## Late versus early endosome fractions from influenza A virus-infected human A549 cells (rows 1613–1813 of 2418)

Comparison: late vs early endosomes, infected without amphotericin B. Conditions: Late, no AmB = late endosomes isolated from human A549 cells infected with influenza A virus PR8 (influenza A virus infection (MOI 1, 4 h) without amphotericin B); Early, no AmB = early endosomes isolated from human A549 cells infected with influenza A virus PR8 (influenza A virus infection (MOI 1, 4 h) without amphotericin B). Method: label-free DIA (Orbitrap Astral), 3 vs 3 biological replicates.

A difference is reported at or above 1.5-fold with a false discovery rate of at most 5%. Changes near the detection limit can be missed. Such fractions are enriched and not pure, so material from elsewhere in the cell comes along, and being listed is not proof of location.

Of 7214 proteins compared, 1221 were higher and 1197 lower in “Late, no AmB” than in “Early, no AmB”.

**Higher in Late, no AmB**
  GOT2, Aspartate aminotransferase, mitochondrial | 1.9-fold, q=0.0002
  RABGAP1L, Rab GTPase-activating protein 1-like | 1.9-fold, q=0.02
  BIRC6, Dual E2 ubiquitin-conjugating enzyme/E3 ubiquitin-protein ligase BIRC6 | 1.9-fold, q=0.002
  TP53BP1, TP53-binding protein 1 | 1.9-fold, q=0.02
  NAF1, Nef-associated factor 1 SNP | 1.9-fold, q=0.0004
  NEU2, Sialidase-2 | 1.9-fold, q=0.02
  TBC1D17, TBC1 domain family member 17 | 1.9-fold, q=0.002
  ISOC2, Isochorismatase domain-containing protein 2 | 1.9-fold, q=0.02
  S100A8, Protein S100-A8 | 1.9-fold, q=0.05
  MTMR4, Phosphatidylinositol-3,5-bisphosphate 3-phosphatase MTMR4 | 1.9-fold, q=0.001
  DDHD1, Phospholipase DDHD1 | 1.9-fold, q=0.006
  FAM91A1, Protein FAM91A1 | 1.9-fold, q=0.0004
  TXN, Thioredoxin | 1.9-fold, q=0.0008
  PSMB8, Proteasome subunit beta type-8 | 1.9-fold, q=0.0001
  AHCTF1, Protein ELYS | 1.9-fold, q=0.01
  RAB11B, Ras-related protein Rab-11B | 1.9-fold, q=0.0009
  MDH2, Malate dehydrogenase, mitochondrial | 1.9-fold, q=0.0002
  PCYOX1L, Prenylcysteine oxidase 1-like | 1.9-fold, q=0.001
  RO60, RNA-binding protein RO60 | 1.9-fold, q=0.0003
  TOP1, DNA topoisomerase 1 | 1.9-fold, q=0.02
  RXRA, Retinoic acid receptor RXR-alpha | 1.9-fold, q=0.04
  H1-3, Histone H1.3 | 1.9-fold, q=0.004
  PPP6C, Serine/threonine-protein phosphatase 6 catalytic subunit | 1.9-fold, q=0.0004
  CCPG1, Cell cycle progression protein 1 | 1.9-fold, q=0.0001
  NDUFAF2, NADH dehydrogenase [ubiquinone] 1 alpha subcomplex assembly factor 2 | 1.9-fold, q=0.006
  DENND11, DENN domain-containing protein 11 | 1.9-fold, q=0.0002
  CAP2, Adenylyl cyclase-associated protein 2 | 1.9-fold, q=0.0007
  SMARCD1, SWI/SNF-related matrix-associated actin-dependent regulator of chromatin subfamily D member 1 | 1.9-fold, q=0.02
  DPP9, Dipeptidyl peptidase 9 | 1.9-fold, q=0.0007
  DNAJA1, DnaJ homolog subfamily A member 1 | 1.9-fold, q=0.0002
  CST6, Cystatin-M | 1.9-fold, q=0.02
  BROX, BRO1 domain-containing protein BROX | 1.8-fold, q=0.002
  PITPNB, Phosphatidylinositol transfer protein beta isoform | 1.8-fold, q=0.001
  FOXK2, Forkhead box protein K2 | 1.8-fold, q=0.004
  RAB30, Ras-related protein Rab-30 | 1.8-fold, q=0.007
  KIF1A, Kinesin-like protein KIF1A | 1.8-fold, q=0.008
  HMGA1, High mobility group protein HMG-I/HMG-Y | 1.8-fold, q=0.004
  GHITM, Growth hormone-inducible transmembrane protein | 1.8-fold, q=0.009
  VAT1, Synaptic vesicle membrane protein VAT-1 homolog | 1.8-fold, q=0.0007
  IFITM3, Interferon-induced transmembrane protein 3 | 1.8-fold, q=0.05
  AIFM2, Ferroptosis suppressor protein 1 | 1.8-fold, q=0.0002
  NAXD, ATP-dependent (S)-NAD(P)H-hydrate dehydratase | 1.8-fold, q=0.03
  TRAF3, TNF receptor-associated factor 3 | 1.8-fold, q=0.002
  CLCN4, H(+)/Cl(-) exchange transporter 4 | 1.8-fold, q=0.0009
  PPP5C, Serine/threonine-protein phosphatase 5 | 1.8-fold, q=0.002
  PARK7, Parkinson disease protein 7 | 1.8-fold, q=0.002
  AGTRAP, Type-1 angiotensin II receptor-associated protein | 1.8-fold, q=0.0002
  BOD1L1, Biorientation of chromosomes in cell division protein 1-like 1 | 1.8-fold, q=0.004
  IL36G, Interleukin-36 gamma | 1.8-fold, q=0.03
  MAP2K3, Dual specificity mitogen-activated protein kinase kinase 3 | 1.8-fold, q=0.02
  S100A9, Protein S100-A9 | 1.8-fold, q=0.04
  LMBRD2, G-protein coupled receptor-associated protein LMBRD2 | 1.8-fold, q=0.002
  PRDX4, Peroxiredoxin-4 | 1.8-fold, q=0.0002
  MIOS, GATOR2 complex protein MIOS | 1.8-fold, q=0.0005
  DENND5B, DENN domain-containing protein 5B | 1.8-fold, q=0.03
  MAP3K6, Mitogen-activated protein kinase kinase kinase 6 | 1.8-fold, q=0.03
  RB1CC1, RB1-inducible coiled-coil protein 1 | 1.8-fold, q=0.0001
  RAB2B, Ras-related protein Rab-2B | 1.8-fold, q=0.002
  TMEM151A, Transmembrane protein 151A | 1.8-fold, q=0.02
  SYNGR3, Synaptogyrin-3 | 1.8-fold, q=0.0008
  CD82, CD82 antigen | 1.8-fold, q=0.03
  SSX2IP, Afadin- and alpha-actinin-binding protein | 1.8-fold, q=0.03
  RAB3A, Ras-related protein Rab-3A | 1.8-fold, q=0.0006
  HPS6, BLOC-2 complex member HPS6 | 1.8-fold, q=0.0002
  NSD3, Histone-lysine N-methyltransferase NSD3 | 1.8-fold, q=0.004
  ORM2, Alpha-1-acid glycoprotein 2 | 1.8-fold, q=0.009
  CS, Citrate synthase, mitochondrial | 1.8-fold, q=0.0003
  DPP4, Dipeptidyl peptidase 4 | 1.8-fold, q=0.003
  NDRG2, Protein NDRG2 | 1.8-fold, q=0.02
  SMCHD1, Structural maintenance of chromosomes flexible hinge domain-containing protein 1 | 1.8-fold, q=0.01
  ALDH9A1, 4-trimethylaminobutyraldehyde dehydrogenase | 1.8-fold, q=0.0004
  RBBP4, Histone-binding protein RBBP4 | 1.8-fold, q=0.01
  ZNF638, Zinc finger protein 638 | 1.8-fold, q=0.006
  AP1S1, AP-1 complex subunit sigma-1A | 1.8-fold, q=0.001
  HPRT1, Hypoxanthine-guanine phosphoribosyltransferase | 1.8-fold, q=0.002
  ANKRD13A, Ankyrin repeat domain-containing protein 13A | 1.8-fold, q=0.01
  MSTO1, Protein misato homolog 1 | 1.8-fold, q=0.02
  DMAP1, DNA methyltransferase 1-associated protein 1 | 1.8-fold, q=0.02
  HM13, Signal peptide peptidase | 1.8-fold, q=0.0003
  ANXA4, Annexin A4 | 1.8-fold, q=0.0001
  TIMM23, Mitochondrial import inner membrane translocase subunit Tim23 | 1.8-fold, q=0.009
  GDI1, Rab GDP dissociation inhibitor alpha | 1.8-fold, q=0.0006
  PSMA4, Proteasome subunit alpha type-4 | 1.8-fold, q=0.02
  EXPH5, Exophilin-5 | 1.8-fold, q=0.02
  ARAP1, Arf-GAP with Rho-GAP domain, ANK repeat and PH domain-containing protein 1 | 1.8-fold, q=0.03
  RIC8B, Chaperone Ric-8B | 1.8-fold, q=0.04
  MRPL43, Large ribosomal subunit protein mL43 | 1.8-fold, q=0.006
  SYF2, Pre-mRNA-splicing factor SYF2 | 1.8-fold, q=0.03
  RAB10, Ras-related protein Rab-10 | 1.8-fold, q=0.001
  TBC1D15, TBC1 domain family member 15 | 1.8-fold, q=0.0002
  SEH1L, Nucleoporin SEH1 | 1.8-fold, q=0.002
  NDUFB3, NADH dehydrogenase [ubiquinone] 1 beta subcomplex subunit 3 | 1.8-fold, q=0.02
  DOP1B, Protein DOP1B | 1.8-fold, q=0.01
  PALD1, Paladin | 1.8-fold, q=0.002
  IER3IP1, Immediate early response 3-interacting protein 1 | 1.8-fold, q=0.02
  GTF3C1, General transcription factor 3C polypeptide 1 | 1.8-fold, q=0.03
  XPNPEP3, Xaa-Pro aminopeptidase 3 | 1.8-fold, q=0.001
  RACGAP1, Rac GTPase-activating protein 1 | 1.8-fold, q=0.003
  RIF1, Telomere-associated protein RIF1 | 1.8-fold, q=0.03
  RAP1BL/RAP1B, Ras-related protein Rap-1b-like protein | 1.8-fold, q=0.002
  AACS, Acetoacetyl-CoA synthetase | 1.8-fold, q=0.01

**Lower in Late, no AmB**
  RDX, Radixin | 1.7-fold, q=0.0004
  BPNT2, Golgi-resident adenosine 3',5'-bisphosphate 3'-phosphatase | 1.7-fold, q=0.0009
  CCDC134, Coiled-coil domain-containing protein 134 | 1.7-fold, q=0.001
  FRMD5, FERM domain-containing protein 5 | 1.7-fold, q=0.007
  LRFN1, Leucine-rich repeat and fibronectin type III domain-containing protein 1 | 1.7-fold, q=0.002
  KRIT1, Krev interaction trapped protein 1 | 1.7-fold, q=0.001
  CFD, Complement factor D | 1.7-fold, q=0.005
  RPLP2, Large ribosomal subunit protein P2 | 1.7-fold, q=0.0008
  RIPOR1, Rho family-interacting cell polarization regulator 1 | 1.7-fold, q=0.008
  DTNB, Dystrobrevin beta | 1.7-fold, q=0.007
  TIMM10, Mitochondrial import inner membrane translocase subunit Tim10 | 1.7-fold, q=0.02
  NSUN5, 28S rRNA (cytosine-C(5))-methyltransferase | 1.7-fold, q=0.01
  RPS25, Small ribosomal subunit protein eS25 | 1.7-fold, q=0.0003
  KANK1, KN motif and ankyrin repeat domain-containing protein 1 | 1.7-fold, q=0.001
  EPB41L4B, Band 4.1-like protein 4B | 1.7-fold, q=0.001
  MYO15B, Unconventional myosin-XVB | 1.7-fold, q=0.003
  ADAM19, Disintegrin and metalloproteinase domain-containing protein 19 | 1.7-fold, q=0.009
  AIDA, Axin interactor, dorsalization-associated protein | 1.7-fold, q=0.002
  TRAPPC10, Trafficking protein particle complex subunit 10 | 1.7-fold, q=0.003
  CCDC9, Coiled-coil domain-containing protein 9 | 1.7-fold, q=0.01
  RPL6, Large ribosomal subunit protein eL6 | 1.7-fold, q=0.001
  KTN1, Kinectin | 1.7-fold, q=0.002
  RPS19, Small ribosomal subunit protein eS19 | 1.7-fold, q=0.0008
  FZD7, Frizzled-7 | 1.7-fold, q=0.03
  RPL9, Large ribosomal subunit protein uL6 | 1.7-fold, q=0.0007
  SELENOS, Selenoprotein S | 1.7-fold, q=0.01
  DEGS1, Sphingolipid delta(4)-desaturase DES1 | 1.7-fold, q=0.02
  MIA3, Transport and Golgi organization protein 1 homolog | 1.7-fold, q=0.002
  TSR1, Pre-rRNA-processing protein TSR1 homolog | 1.7-fold, q=0.0009
  LPP, Lipoma-preferred partner | 1.7-fold, q=0.0005
  ITM2C, Integral membrane protein 2C | 1.7-fold, q=0.0003
  MTUS1, Microtubule-associated tumor suppressor 1 | 1.7-fold, q=0.006
  ERBIN, Erbin | 1.7-fold, q=0.002
  ANP32E, Acidic leucine-rich nuclear phosphoprotein 32 family member E | 1.7-fold, q=0.05
  NEPRO, Nucleolus and neural progenitor protein | 1.7-fold, q=0.04
  PPP1R12C, Protein phosphatase 1 regulatory subunit 12C | 1.7-fold, q=0.002
  GOLGA3, Golgin subfamily A member 3 | 1.7-fold, q=0.002
  ST8SIA4, CMP-N-acetylneuraminate-poly-alpha-2,8-sialyltransferase | 1.7-fold, q=0.004
  RNMT, mRNA cap guanine-N(7) methyltransferase | 1.7-fold, q=0.04
  SEPTIN8, Septin-8 | 1.7-fold, q=0.0004
  COPZ1, Coatomer subunit zeta-1 | 1.7-fold, q=0.001
  SRPK1, SRSF protein kinase 1 | 1.7-fold, q=0.009
  NRCAM, Neuronal cell adhesion molecule | 1.7-fold, q=0.0002
  PTPN14, Tyrosine-protein phosphatase non-receptor type 14 | 1.7-fold, q=0.002
  PTPN13, Tyrosine-protein phosphatase non-receptor type 13 | 1.7-fold, q=0.001
  NUSAP1, Nucleolar and spindle-associated protein 1 | 1.7-fold, q=0.02
  B4GALT5, Beta-1,4-galactosyltransferase 5 | 1.7-fold, q=0.006
  PCDHA4, Protocadherin alpha-4 | 1.7-fold, q=0.004
  SLC9A6, Sodium/hydrogen exchanger 6 | 1.7-fold, q=0.0004
  C8orf33, UPF0488 protein C8orf33 | 1.7-fold, q=0.003
  PARVA, Alpha-parvin | 1.7-fold, q=0.0009
  HMMR, Hyaluronan mediated motility receptor | 1.7-fold, q=0.005
  SETD3, Actin-histidine N-methyltransferase | 1.7-fold, q=0.001
  FAM50A, Protein FAM50A | 1.7-fold, q=0.02
  EWSR1, RNA-binding protein EWS | 1.7-fold, q=0.002
  PPFIA1, Liprin-alpha-1 | 1.7-fold, q=0.001
  EXOC7, Exocyst complex component 7 | 1.7-fold, q=0.0007
  JAG2, Protein jagged-2 | 1.7-fold, q=0.03
  GOLM1, Golgi membrane protein 1 | 1.7-fold, q=0.0004
  TAOK3, Serine/threonine-protein kinase TAO3 | 1.7-fold, q=0.001
  CORO1B, Coronin-1B | 1.7-fold, q=0.004
  MYEF2, Myelin expression factor 2 | 1.7-fold, q=0.006
  B3GNT9, UDP-GlcNAc:betaGal beta-1,3-N-acetylglucosaminyltransferase 9 | 1.7-fold, q=0.004
  TNFSF9, Tumor necrosis factor ligand superfamily member 9 | 1.7-fold, q=0.005
  G3BP2, Ras GTPase-activating protein-binding protein 2 | 1.7-fold, q=0.002
  PEX14, Peroxisomal membrane protein PEX14 | 1.7-fold, q=0.009
  NOL9, Polynucleotide 5'-hydroxyl-kinase NOL9 | 1.7-fold, q=0.04
  NMT1, Glycylpeptide N-tetradecanoyltransferase 1 | 1.7-fold, q=0.002
  NAV3, Neuron navigator 3 | 1.7-fold, q=0.01
  DIS3, Exosome complex exonuclease RRP44 | 1.7-fold, q=0.006
  HSPG2, Basement membrane-specific heparan sulfate proteoglycan core protein | 1.7-fold, q=0.001
  USO1, General vesicular transport factor p115 | 1.7-fold, q=0.0007
  STIM1, Stromal interaction molecule 1 | 1.7-fold, q=0.002
  LAMA5, Laminin subunit alpha-5 | 1.7-fold, q=0.0002
  HABP4, Intracellular hyaluronan-binding protein 4 | 1.7-fold, q=0.03
  PQBP1, Polyglutamine-binding protein 1 | 1.7-fold, q=0.001
  GDAP1, Ganglioside-induced differentiation-associated protein 1 | 1.7-fold, q=0.0008
  XRCC5, X-ray repair cross-complementing protein 5 | 1.7-fold, q=0.001
  DAG1, Dystroglycan 1 | 1.7-fold, q=0.0004
  PRPF19, Pre-mRNA-processing factor 19 | 1.7-fold, q=0.002
  TRANK1, TPR and ankyrin repeat-containing protein 1 | 1.7-fold, q=0.02
  GRAMD4, GRAM domain-containing protein 4 | 1.7-fold, q=0.05
  ITPR1, Inositol 1,4,5-trisphosphate-gated calcium channel ITPR1 | 1.7-fold, q=0.01
  MAVS, Mitochondrial antiviral-signaling protein | 1.7-fold, q=0.0007
  MZT2B, Mitotic-spindle organizing protein 2B | 1.7-fold, q=0.02
  SLC39A14, Metal cation symporter ZIP14 | 1.7-fold, q=0.004
  ST3GAL5, Lactosylceramide alpha-2,3-sialyltransferase | 1.7-fold, q=0.01
  CHPT1, Cholinephosphotransferase 1 | 1.7-fold, q=0.001
  CC2D2A, Coiled-coil and C2 domain-containing protein 2A | 1.7-fold, q=0.02
  RPL37A, Large ribosomal subunit protein eL43 | 1.7-fold, q=0.006
  LAMB1, Laminin subunit beta-1 | 1.7-fold, q=0.001
  SMAD5, Mothers against decapentaplegic homolog 5 | 1.7-fold, q=0.02
  PRRC2C, Protein PRRC2C | 1.7-fold, q=0.001
  LARP4B, La-related protein 4B | 1.7-fold, q=0.0007
  RPL13A, Large ribosomal subunit protein uL13 | 1.7-fold, q=0.001
  RPS23, Small ribosomal subunit protein uS12 | 1.7-fold, q=0.0008
  RPL10, Large ribosomal subunit protein uL16 | 1.7-fold, q=0.002
  TMED8, Protein TMED8 | 1.7-fold, q=0.05
  RPS10, Small ribosomal subunit protein eS10 | 1.7-fold, q=0.001
  STEAP3, Metalloreductase STEAP3 | 1.7-fold, q=0.0004